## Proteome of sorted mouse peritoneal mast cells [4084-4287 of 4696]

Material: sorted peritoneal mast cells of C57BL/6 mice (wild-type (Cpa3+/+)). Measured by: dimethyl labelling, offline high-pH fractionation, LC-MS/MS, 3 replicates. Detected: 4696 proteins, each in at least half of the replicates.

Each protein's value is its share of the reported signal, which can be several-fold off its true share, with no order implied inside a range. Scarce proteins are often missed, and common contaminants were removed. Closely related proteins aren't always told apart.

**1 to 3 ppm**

| symbol | description |
| --- | --- |
| Abcf3 | ATP-binding cassette sub-family F member 3 |
| Acot7 | Cytosolic acyl coenzyme A thioester hydrolase |
| Adam15 | Disintegrin and metalloproteinase domain-containing protein 15 |
| Agl | Glycogen debranching enzyme |
| Aldoc | Fructose-bisphosphate aldolase C |
| Arsg | Arylsulfatase G |
| Ascc3 | Activating signal cointegrator 1 complex subunit 3 |
| Atg16l1 | Autophagy-related protein 16-1 |
| Bet1 | BET1 homolog |
| Borcs7 | BLOC-1-related complex subunit 7 |
| Brd2 | Bromodomain-containing protein 2 |
| Brd7 | Bromodomain-containing protein 7 |
| Bud23 | 18S rRNA (guanine-N(7))-methyltransferase |
| Cab39l | Calcium-binding protein 39-like |
| Carmil2 | Capping protein, Arp2/3 and myosin-I linker protein 2 |
| Cars2 | Probable cysteine--tRNA ligase, mitochondrial |
| Ccdc12 | Coiled-coil domain-containing protein 12 |
| Ccdc167 | Coiled-coil domain-containing protein 167 |
| Ccdc43 | Coiled-coil domain-containing protein 43 |
| Cd5 | T-cell surface glycoprotein CD5 |
| Cdv3 | Protein CDV3 |
| Cep43 | Centrosomal protein 43 |
| Cep57 | Centrosomal protein of 57 kDa |
| Cep85 | Centrosomal protein of 85 kDa |
| Chd1 | Chromodomain-helicase-DNA-binding protein 1 |
| Chmp5 | Charged multivesicular body protein 5 |
| Cic | Protein capicua homolog |
| Clasp1 | CLIP-associating protein 1 |
| Cnot11 | CCR4-NOT transcription complex subunit 11 |
| Cnot7 | CCR4-NOT transcription complex subunit 7 |
| COA4 | Cytochrome c oxidase assembly factor 4 homolog, mitochondrial |
| Coa7 | Cytochrome c oxidase assembly factor 7 |
| Col1a2 | Collagen alpha-2(I) chain |
| Colec12 | Collectin-12 |
| Commd8 | COMM domain-containing protein 8 |
| Cpq | Carboxypeptidase Q |
| Cpsf4 | Cleavage and polyadenylation specificity factor subunit 4 |
| Csnk1d/Csnk1e | Casein kinase I isoform delta |
| Cstf1 | Cleavage stimulation factor subunit 1 |
| Cstf2t | Cleavage stimulation factor subunit 2 tau variant |
| Ctdspl2 | CTD small phosphatase-like protein 2 |
| Ctsf | Cathepsin F |
| Ctu2 | Cytoplasmic tRNA 2-thiolation protein 2 |
| Cxxc1 | CXXC-type zinc finger protein 1 |
| Daxx | Death domain-associated protein 6 |
| Dcaf13 | DDB1- and CUL4-associated factor 13 |
| Ddx10 | Probable ATP-dependent RNA helicase DDX10 |
| Ddx20 | Probable ATP-dependent RNA helicase DDX20 |
| Ddx31 | ATP-dependent DNA helicase DDX31 |
| Ddx41 | Probable ATP-dependent RNA helicase DDX41 |
| Degs1 | Sphingolipid delta(4)-desaturase DES1 |
| Derl1 | Derlin-1 |
| Dhx30 | ATP-dependent RNA helicase DHX30 |
| Dhx8 | ATP-dependent RNA helicase DHX8 |
| Dnajb2 | DnaJ homolog subfamily B member 2 |
| Dnajc25 | DnaJ homolog subfamily C member 25 |
| Dst | Dystonin |
| Dyrk1b/Dyrk1a | Dual specificity tyrosine-phosphorylation-regulated kinase 1B |
| Echdc1 | Ethylmalonyl-CoA decarboxylase |
| Eif2d | Eukaryotic translation initiation factor 2D |
| Eif4ebp1 | Eukaryotic translation initiation factor 4E-binding protein 1 |
| Ercc4 | DNA repair endonuclease XPF |
| Exoc6 | Exocyst complex component 6 |
| Exoc6b | Exocyst complex component 6B |
| Exosc4 | Exosome complex component RRP41 |
| Fam177a1 | Protein FAM177A1 |
| Fdx2 | Ferredoxin-2, mitochondrial |
| Fgb | Fibrinogen beta chain |
| Flad1 | FAD synthase |
| Foxk1 | Forkhead box protein K1 |
| Fyco1 | FYVE and coiled-coil domain-containing protein 1 |
| Garnl3 | GTPase-activating Rap/Ran-GAP domain-like protein 3 |
| Gcsh | Glycine cleavage system H protein, mitochondrial |
| Gngt2 | Guanine nucleotide-binding protein G(I)/G(S)/G(O) subunit gamma-T2 |
| Gon7 | EKC/KEOPS complex subunit GON7 |
| Gpatch11 | G patch domain-containing protein 11 |
| Gpr89 | Golgi pH regulator |
| Gps2 | G protein pathway suppressor 2 |
| H2-DMa | Class II histocompatibility antigen, M alpha chain |
| H2-Q7/H2-Q9 | H-2 class I histocompatibility antigen, Q7 alpha chain |
| Herpud1 | Homocysteine-responsive endoplasmic reticulum-resident ubiquitin-like domain member 1 protein |
| Hp | Haptoglobin |
| Imp4 | U3 small nucleolar ribonucleoprotein protein IMP4 |
| Jund | Transcription factor JunD |
| Kat7 | Histone acetyltransferase KAT7 |
| Kif2a | Kinesin-like protein KIF2A |
| Kmo | Kynurenine 3-monooxygenase |
| Kmt2b | Histone-lysine N-methyltransferase 2B |
| Krit1 | Krev interaction trapped protein 1 |
| Lage3 | EKC/KEOPS complex subunit Lage3 |
| Larp4 | La-related protein 4 |
| Leng1 | Leukocyte receptor cluster member 1 homolog |
| Lipa | Lysosomal acid lipase/cholesteryl ester hydrolase |
| Lrg1 | Leucine-rich HEV glycoprotein |
| Lrrk2 | Leucine-rich repeat serine/threonine-protein kinase 2 |
| Map4k4 | Mitogen-activated protein kinase kinase kinase kinase 4 |
| Mbd1 | Methyl-CpG-binding domain protein 1 |
| Mdn1 | Midasin |
| Mea1 | Male-enhanced antigen 1 |
| Med12 | Mediator of RNA polymerase II transcription subunit 12 |
| Mettl2 | tRNA N(3)-cytidine methyltransferase METTL2 |
| Mfn1 | Mitofusin-1 |
| Mon2 | Protein MON2 homolog |
| Mrpl45 | Large ribosomal subunit protein mL45 |
| Mtfr1l | Mitochondrial fission regulator 1-like |
| Naa35 | N-alpha-acetyltransferase 35, NatC auxiliary subunit |
| Ncor2 | Nuclear receptor corepressor 2 |
| Ndufaf7 | Protein arginine methyltransferase NDUFAF7, mitochondrial |
| Ndufv3 | NADH:ubiquinone oxidoreductase core subunit V3 |
| Nedd1 | Protein NEDD1 |
| Nelfcd | Negative elongation factor D |
| Nfatc2 | Nuclear factor of activated T-cells, cytoplasmic 2 |
| Nfx1 | Transcriptional repressor NF-X1 |
| Nfya | Nuclear transcription factor Y subunit alpha |
| Nol6 | Nucleolar protein 6 |
| Nosip | Nitric oxide synthase-interacting protein |
| Nudt8 | Mitochondrial coenzyme A diphosphatase NUDT8 |
| Nup43 | Nucleoporin Nup43 |
| Otud6b | Deubiquitinase OTUD6B |
| Oxa1l | Mitochondrial inner membrane protein OXA1L |
| Pank2 | Pantothenate kinase 2, mitochondrial |
| Pcf11 | Pre-mRNA cleavage complex 2 protein Pcf11 |
| Pde12 | 2',5'-phosphodiesterase 12 |
| Pdk1 | [Pyruvate dehydrogenase (acetyl-transferring)] kinase isozyme 1, mitochondrial |
| Pex5 | Peroxisomal targeting signal 1 receptor |
| Phc2 | Polyhomeotic-like protein 2 |
| Phf11 | PHD finger protein 11 |
| Pias1/Pias2 | E3 SUMO-protein ligase PIAS1 |
| Pid1 | PTB-containing, cubilin and LRP1-interacting protein |
| Pigt | GPI-anchor transamidase component PIGT |
| Pik3cd | Phosphatidylinositol 4,5-bisphosphate 3-kinase catalytic subunit delta isoform |
| Polr1g | DNA-directed RNA polymerase I subunit RPA34 |
| Ppp1r12c | Protein phosphatase 1 regulatory subunit 12C |
| Ppp1r14b | Protein phosphatase 1 regulatory subunit 14B |
| Ppp4r3b | Serine/threonine-protein phosphatase 4 regulatory subunit 3B |
| Prnp | Major prion protein |
| Ptcd3 | Small ribosomal subunit protein mS39 |
| Qtrt1 | Queuine tRNA-ribosyltransferase catalytic subunit 1 |
| Ralbp1 | RalA-binding protein 1 |
| Ranbp10 | Ran-binding protein 10 |
| Rap2c/Rap2a | Ras-related protein Rap-2c |
| Rapgef2 | Rap guanine nucleotide exchange factor 2 |
| Rdh13 | Retinol dehydrogenase 13 |
| Rfc5 | Replication factor C subunit 5 |
| Rhof | Rho-related GTP-binding protein RhoF |
| Rnaseh2a | Ribonuclease H2 subunit A |
| Rnf126 | E3 ubiquitin-protein ligase RNF126 |
| Rngtt | mRNA-capping enzyme |
| Rpp30 | Ribonuclease P protein subunit p30 |
| Rrp36 | Ribosomal RNA processing protein 36 homolog |
| Rrs1 | Ribosome biogenesis regulatory protein homolog |
| Rsbn1l | Round spermatid basic protein 1-like |
| Rsrp1 | Arginine/serine-rich protein 1 |
| Sap30bp | SAP30-binding protein |
| Sars2 | Serine--tRNA ligase, mitochondrial |
| Serpinb6b | Serine (or cysteine) peptidase inhibitor, clade B, member 6b |
| Sh3pxd2b | SH3 and PX domain-containing protein 2B |
| Smg7 | Nonsense-mediated mRNA decay factor SMG7 |
| Snca | Alpha-synuclein |
| Snip1 | Smad nuclear-interacting protein 1 |
| Snx8 | Sorting nexin-8 |
| Specc1l | Cytospin-A |
| Stk17b | Serine/threonine-protein kinase 17B |
| Stx16 | Syntaxin-16 |
| Stxbp5 | Syntaxin-binding protein 5 |
| Suz12 | Polycomb protein Suz12 |
| Syne2 | Nesprin-2 |
| Szrd1 | SUZ RNA-binding domain-containing |
| Taf11 | Transcription initiation factor TFIID subunit 11 |
| Taf6 | Transcription initiation factor TFIID subunit 6 |
| Tbc1d22a | TBC1 domain family member 22A |
| Tbp/Tbpl2 | TATA-box-binding protein |
| Tdrd7 | Tudor domain-containing protein 7 |
| Tfip11 | Tuftelin-interacting protein 11 |
| Tgoln1/Tgoln2 | Trans-Golgi network integral membrane protein 1 |
| Them6 | Protein THEM6 |
| Timm10b | Mitochondrial import inner membrane translocase subunit Tim10 B |
| Tmf1 | TATA element modulatory factor |
| Trappc6b | Trafficking protein particle complex subunit 6B |
| Trim21 | E3 ubiquitin-protein ligase TRIM21 |
| Tubgcp2 | Gamma-tubulin complex component 2 |
| Ubap2 | Ubiquitin-associated protein 2 |
| Uck1 | Uridine-cytidine kinase 1 |
| Unc93b1 | Protein unc-93 homolog B1 |
| Utp18 | U3 small nucleolar RNA-associated protein 18 homolog |
| Utp6 | U3 small nucleolar RNA-associated protein 6 homolog |
| Vamp4 | Vesicle-associated membrane protein 4 |
| Vezf1 | Vascular endothelial zinc finger 1 |
| Vnn1 | Pantetheinase |
| Vps72 | Vacuolar protein sorting-associated protein 72 homolog |
| Vsir | V-type immunoglobulin domain-containing suppressor of T-cell activation |
| Vwa8 | von Willebrand factor A domain-containing protein 8 |
| Wac | WW domain-containing adapter protein with coiled-coil |
| Wdr41 | WD repeat-containing protein 41 |
| Wdr75 | WD repeat-containing protein 75 |
| Xrcc1 | DNA repair protein XRCC1 |
| Yars2 | Tyrosine--tRNA ligase, mitochondrial |
| Yipf3 | Protein YIPF3 |
| Ythdc1 | YTH domain-containing protein 1 |
| Zfp62 | Zinc finger protein 62 |
| Zfyve16 | Zinc finger FYVE domain-containing protein 16 |
| Zfyve26 | Zinc finger FYVE domain-containing protein 26 |
| Zmym2 | Zinc finger MYM-type protein 2 |
| Znrd2 | Protein ZNRD2 |